At5g13980, Probable alpha-mannosidase At5g13980, Arabidopsis thaliana

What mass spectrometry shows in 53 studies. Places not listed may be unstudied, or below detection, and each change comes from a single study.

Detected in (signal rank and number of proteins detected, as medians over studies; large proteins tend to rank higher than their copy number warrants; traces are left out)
• leaf epidermis | #380 of 3700 (1 study)
• seed | #240 of 1400 (3 studies, 200 to 460)
• leaf epidermis (Arabidopsis thaliana with Fusarium graminearum) | #400 of 3600 (1 study)
• root | #700 of 4800 (7 studies, 240 to 1800)
• dry seed | #600 of 2800 (1 study)
• leaf | #760 of 2700 (12 studies, middle half 640 to 970)
• shoot | #1100 of 4400 (5 studies, 990 to 1500)
• whole plant | #1200 of 4600 (5 studies, 750 to 1600)
• seedling | #1100 of 3800 (17 studies, middle half 990 to 1300)
• seedling (Arabidopsis thaliana with Actinacidiphila bryophytorum) | #1400 of 2400 (1 study)
• seedling (Arabidopsis thaliana with Actinacidiphila cocklensis) | #1400 of 2400 (1 study)
• rosette | #2000 of 3800 (3 studies, 1100 to 2400)

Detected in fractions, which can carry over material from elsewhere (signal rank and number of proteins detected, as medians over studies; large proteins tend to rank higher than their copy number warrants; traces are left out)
• leaf, apoplastic fluid | #28 of 1300 (1 study)
• leaf, cell wall | #47 of 2300 (1 study)
• leaf apoplast, apoplastic fluid (Arabidopsis thaliana with Albugo laibachii) | #51 of 2000 (1 study)
• leaf apoplast, apoplastic fluid | #47 of 1400 (2 studies, 32 to 62)
• leaf apoplast, apoplastic fluid (Arabidopsis thaliana with Albugo candida) | #82 of 2000 (1 study)
• seed, polysomes | #510 of 5300 (1 study)
• seed, monosomes | #630 of 6300 (1 study)
• hypocotyl, cytosol | #460 of 2900 (1 study)

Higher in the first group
• Cvi-0 vs Col-0, imbibed seeds, monosomal fraction — seeds of Arabidopsis thaliana accession Cvi-0 vs seeds of Arabidopsis thaliana accession Col-0 — 3.1x (n=3)
• carbon starvation vs control with carbon — Arabidopsis thaliana Col-0 plants — 2.3x (n=4)
• carbon starvation vs control with carbon, in atg7 knockout — Arabidopsis thaliana plants — 1.7x (n=4)

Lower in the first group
• proUBQ10::sfGFP-MfnG (OMY-producing) vs wild type — roots of 14-day-old Arabidopsis thaliana seedlings grown on MS Gelzan plates — 1.6x (n=3)
• 48 h vs 26 h after imbibition — seeds of Arabidopsis thaliana Col-0 — 1.6x (n=3)
• imbibed (48 h) vs freshly harvested seeds, polysomal fraction — seeds of Arabidopsis thaliana accession Col-0 — 2.5x (n=3)
• var1-1 mutant vs wild type, at 22 °C — whole Arabidopsis thaliana plants — 2.4x (n=3)
• var1-1 mutant vs wild type, under cold stress at 12 °C — whole Arabidopsis thaliana plants — 2.3x (n=3)
• proUBQ10::sfGFP-MfnG (OMY-producing) vs wild type — shoots of 14-day-old Arabidopsis thaliana seedlings grown on MS Gelzan plates — 1.5x (n=3)